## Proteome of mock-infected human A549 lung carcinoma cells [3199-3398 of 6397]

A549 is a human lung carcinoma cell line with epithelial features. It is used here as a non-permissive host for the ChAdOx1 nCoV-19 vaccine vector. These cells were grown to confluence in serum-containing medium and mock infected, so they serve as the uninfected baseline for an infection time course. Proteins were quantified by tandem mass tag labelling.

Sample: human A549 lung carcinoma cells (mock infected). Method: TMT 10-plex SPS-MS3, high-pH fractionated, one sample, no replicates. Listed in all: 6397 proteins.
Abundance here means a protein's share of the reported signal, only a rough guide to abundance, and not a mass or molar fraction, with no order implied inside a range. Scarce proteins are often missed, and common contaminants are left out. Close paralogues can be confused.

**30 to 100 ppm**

| gene name | name |
| --- | --- |
| ABCB6 | ATP-binding cassette sub-family B member 6 |
| ACAD11 | Acyl-CoA dehydrogenase family member 11 |
| ACTBL2 | Beta-actin-like protein 2 |
| ACTR8 | Actin-related protein 8 |
| AKT1S1 | Proline-rich AKT1 substrate 1 |
| ALDH8A1 | 2-aminomuconic semialdehyde dehydrogenase |
| ANAPC4 | Anaphase-promoting complex subunit 4 |
| ANO10 | Anoctamin-10 |
| AP4E1 | AP-4 complex subunit epsilon-1 |
| APIP | Methylthioribulose-1-phosphate dehydratase |
| APLP2 | Amyloid beta precursor like protein 2 |
| APTX | Aprataxin |
| ASRGL1 | Isoaspartyl peptidase/L-asparaginase |
| ATP5IF1 | ATPase inhibitor, mitochondrial |
| ATP6V0A2 | V-type proton ATPase 116 kDa subunit a 2 |
| ATP6V1G1 | V-type proton ATPase subunit G 1 |
| AURKB | Aurora kinase B |
| BCAS1 | Breast carcinoma-amplified sequence 1 |
| BIRC2 | Baculoviral IAP repeat-containing protein 2 |
| BORCS5 | BLOC-1-related complex subunit 5 |
| BTF3L4 | Transcription factor BTF3 homolog 4 |
| CACTIN | Splicing factor Cactin |
| CAMLG | Guided entry of tail-anchored proteins factor CAMLG |
| CD81 | CD81 antigen |
| CDC42BPA | Serine/threonine-protein kinase MRCK alpha |
| CDK5 | Cyclin-dependent kinase 5 |
| CEP85 | Centrosomal protein of 85 kDa |
| CFAP298 | Cilia- and flagella-associated protein 298 |
| CFAP36 | Cilia- and flagella-associated protein 36 |
| CGN | Cingulin |
| CHAF1A | Chromatin assembly factor 1 subunit A |
| CHAF1B | Chromatin assembly factor 1 subunit B |
| CHEK1 | Serine/threonine-protein kinase Chk1 |
| COA3 | Cytochrome c oxidase assembly factor 3 homolog, mitochondrial |
| COQ3 | Ubiquinone biosynthesis O-methyltransferase, mitochondrial |
| COQ9 | Ubiquinone biosynthesis protein COQ9, mitochondrial |
| CRIPT | Cysteine-rich PDZ-binding protein |
| CRYZL1 | Quinone oxidoreductase-like protein 1 |
| DBT | Lipoamide acyltransferase component of branched-chain alpha-keto acid dehydrogenase complex, mitochondrial |
| DCTN6 | Dynactin subunit 6 |
| DCUN1D5 | DCN1-like protein 5 |
| DDX59 | Probable ATP-dependent RNA helicase DDX59 |
| DHRS7 | Dehydrogenase/reductase SDR family member 7 |
| DHX34 | Probable ATP-dependent RNA helicase DHX34 |
| DPH6 | Diphthine--ammonia ligase |
| DR1 | Protein Dr1 |
| DVL2 | Segment polarity protein dishevelled homolog DVL-2 |
| DYNLT1 | Dynein light chain Tctex-type 1 |
| EEF2K | Eukaryotic elongation factor 2 kinase |
| EIF1AD | Probable RNA-binding protein EIF1AD |
| EIF4ENIF1 | Eukaryotic translation initiation factor 4E transporter |
| ELP6 | Elongator complex protein 6 |
| EPDR1 | Mammalian ependymin-related protein 1 |
| ERICH5 | Glutamate-rich protein 5 |
| ESCO1 | N-acetyltransferase ESCO1 |
| EXOC3 | Exocyst complex component 3 |
| EXOSC8 | Exosome complex component RRP43 |
| FAM98C | Protein FAM98C |
| FAU | Ubiquitin-like FUBI-ribosomal protein eS30 fusion protein |
| FBXO21 | F-box only protein 21 |
| FBXO3 | F-box only protein 3 |
| FHIP2A | FHF complex subunit HOOK interacting protein 2A |
| FUCA2 | Plasma alpha-L-fucosidase |
| FXN | Frataxin, mitochondrial |
| GALK2 | N-acetylgalactosamine kinase |
| GCSH | Glycine cleavage system H protein, mitochondrial |
| HAX1 | HCLS1-associated protein X-1 |
| HSPA13 | Heat shock 70 kDa protein 13 |
| IMPA2 | Inositol monophosphatase 2 |
| INTS10 | Integrator complex subunit 10 |
| IRF2BP1 | Interferon regulatory factor 2-binding protein 1 |
| ISOC1 | Isochorismatase domain-containing protein 1 |
| KIF22 | Kinesin-like protein KIF22 |
| KLHDC4 | Kelch domain-containing protein 4 |
| L3HYPDH | Trans-3-hydroxy-L-proline dehydratase |
| LPCAT3 | Lysophospholipid acyltransferase 5 |
| LYPLAL1 | Lysophospholipase-like protein 1 |
| MAP7D2 | MAP7 domain-containing protein 2 |
| MAPK14 | Mitogen-activated protein kinase 14 |
| MASTL | Serine/threonine-protein kinase greatwall |
| MBD3 | Methyl-CpG-binding domain protein 3 |
| MECP2 | Methyl-CpG-binding protein 2 |
| MICAL2 | [F-actin]-monooxygenase MICAL2 |
| MICALL1 | MICAL-like protein 1 |
| MOCS3 | Adenylyltransferase and sulfurtransferase MOCS3 |
| MRPL17 | Large ribosomal subunit protein bL17m |
| MRPL28 | Large ribosomal subunit protein bL28m |
| MRPL32 | Large ribosomal subunit protein bL32m |
| MRPL35 | Large ribosomal subunit protein bL35m |
| MRPL55 | Large ribosomal subunit protein mL55 |
| MRPS2 | Small ribosomal subunit protein uS2m |
| MRPS28 | Small ribosomal subunit protein bS1m |
| MRPS6 | Small ribosomal subunit protein bS6m |
| MTMR12 | Myotubularin-related protein 12 |
| MTX1 | Metaxin-1 |
| MTX2 | Metaxin-2 |
| MUL1 | Mitochondrial ubiquitin ligase activator of NFKB 1 |
| MVK | Mevalonate kinase |
| NACC1 | Nucleus accumbens-associated protein 1 |
| NCAPG2 | Condensin-2 complex subunit G2 |
| NDUFA8 | NADH dehydrogenase [ubiquinone] 1 alpha subcomplex subunit 8 |
| NDUFAF5 | Arginine-hydroxylase NDUFAF5, mitochondrial |
| NDUFB10 | NADH dehydrogenase [ubiquinone] 1 beta subcomplex subunit 10 |
| NDUFB3 | NADH dehydrogenase [ubiquinone] 1 beta subcomplex subunit 3 |
| NME7 | Nucleoside diphosphate kinase homolog 7 |
| NMI | N-myc-interactor |
| NMT2 | Glycylpeptide N-tetradecanoyltransferase 2 |
| NQO2 | Ribosyldihydronicotinamide dehydrogenase [quinone] |
| NT5DC3 | 5'-nucleotidase domain-containing protein 3 |
| NUDT1 | Oxidized purine nucleoside triphosphate hydrolase |
| PDCD4 | Programmed cell death protein 4 |
| PDIA5 | Protein disulfide-isomerase A5 |
| PDRG1 | p53 and DNA damage-regulated protein 1 |
| PDZK1 | Na(+)/H(+) exchange regulatory cofactor NHE-RF3 |
| PEX14 | Peroxisomal membrane protein PEX14 |
| PFN2 | Profilin-2 |
| PGK2 | Phosphoglycerate kinase 2 |
| PHACTR4 | Phosphatase and actin regulator 4 |
| PIP4K2B | Phosphatidylinositol 5-phosphate 4-kinase type-2 beta |
| PLD3 | 5'-3' exonuclease PLD3 |
| PML | Protein PML |
| PMS1 | PMS1 protein homolog 1 |
| PNPO | Pyridoxine-5'-phosphate oxidase |
| POGLUT3 | Protein O-glucosyltransferase 3 |
| POLR3E | DNA-directed RNA polymerase III subunit RPC5 |
| PPP1R13L | RelA-associated inhibitor |
| PPP1R14A | Protein phosphatase 1 regulatory subunit 14A |
| PPP1R2 | Protein phosphatase inhibitor 2 |
| PPP4C | Serine/threonine-protein phosphatase 4 catalytic subunit |
| PRNP | Major prion protein |
| PSMG1 | Proteasome assembly chaperone 1 |
| PSPH | Phosphoserine phosphatase |
| PTPRA | Receptor-type tyrosine-protein phosphatase alpha |
| PUM2 | Pumilio homolog 2 |
| PURB | Transcriptional regulator protein Pur-beta |
| QTRT2 | Queuine tRNA-ribosyltransferase accessory subunit 2 |
| RAB5A | Ras-related protein Rab-5A |
| RABGAP1L | Rab GTPase-activating protein 1-like |
| RALA | Ras-related protein Ral-A |
| RALGAPB | Ral GTPase-activating protein subunit beta |
| RBBP4 | Histone-binding protein RBBP4 |
| RBM3 | RNA-binding protein 3 |
| RBSN | Rabenosyn-5 |
| RFX1 | MHC class II regulatory factor RFX1 |
| RIOK3 | Serine/threonine-protein kinase RIO3 |
| RNF14 | E3 ubiquitin-protein ligase RNF14 |
| RNGTT | mRNA-capping enzyme |
| RPRD1A | Regulation of nuclear pre-mRNA domain-containing protein 1A |
| RTN3 | Reticulon-3 |
| SDHC | Succinate dehydrogenase cytochrome b560 subunit, mitochondrial |
| SEC11A | Signal peptidase complex catalytic subunit SEC11A |
| SETD1A | Histone-lysine N-methyltransferase SETD1A |
| SLC29A1 | Equilibrative nucleoside transporter 1 |
| SLC5A6 | Sodium-dependent multivitamin transporter |
| SNRNP27 | U4/U6.U5 small nuclear ribonucleoprotein 27 kDa protein |
| SNRPG | Small nuclear ribonucleoprotein G |
| SNX4 | Sorting nexin-4 |
| SP1 | Transcription factor Sp1 |
| SPG21 | Maspardin |
| STX18 | Syntaxin-18 |
| TAF6 | Transcription initiation factor TFIID subunit 6 |
| TBC1D4 | TBC1 domain family member 4 |
| TEAD1 | Transcriptional enhancer factor TEF-1 |
| TEX30 | Testis-expressed protein 30 |
| TFB1M | Dimethyladenosine transferase 1, mitochondrial |
| THEM6 | Protein THEM6 |
| THSD7A | Thrombospondin type-1 domain-containing protein 7A |
| TMED4 | Transmembrane emp24 domain-containing protein 4 |
| TMEM106B | Transmembrane protein 106B |
| TMEM165 | Putative divalent cation/proton antiporter TMEM165 |
| TMEM209 | Transmembrane protein 209 |
| TMEM70 | Transmembrane protein 70, mitochondrial |
| TOPBP1 | DNA topoisomerase 2-binding protein 1 |
| TOX4 | TOX high mobility group box family member 4 |
| TP53BP2 | Apoptosis-stimulating of p53 protein 2 |
| TRA2A | Transformer-2 protein homolog alpha |
| TRIM56 | E3 ubiquitin-protein ligase TRIM56 |
| TRMT61B | tRNA (adenine(58)-N(1))-methyltransferase, mitochondrial |
| TSEN54 | tRNA-splicing endonuclease subunit Sen54 |
| TTI1 | TELO2-interacting protein 1 homolog |
| TUBGCP6 | Gamma-tubulin complex component 6 |
| TXNRD2 | Thioredoxin reductase 2, mitochondrial |
| UBAC2 | Ubiquitin-associated domain-containing protein 2 |
| UBQLN2 | Ubiquilin-2 |
| URB2 | Unhealthy ribosome biogenesis protein 2 homolog |
| VAMP7 | Vesicle-associated membrane protein 7 |
| VIRMA | Protein virilizer homolog |
| VPS26B | Vacuolar protein sorting-associated protein 26B |
| WDR18 | WD repeat-containing protein 18 |
| WDR41 | WD repeat-containing protein 41 |
| WDR48 | WD repeat-containing protein 48 |
| WDR74 | WD repeat-containing protein 74 |
| WDR81 | WD repeat-containing protein 81 |
| WRAP53 | Telomerase Cajal body protein 1 |
| WRN | Bifunctional 3'-5' exonuclease/ATP-dependent helicase WRN |
| WRNIP1 | ATPase WRNIP1 |
| WWC1 | Protein KIBRA |
| ZDHHC13 | Palmitoyltransferase ZDHHC13 |
| ZNF330 | Zinc finger protein 330 |
| ZNF706 | Zinc finger protein 706 |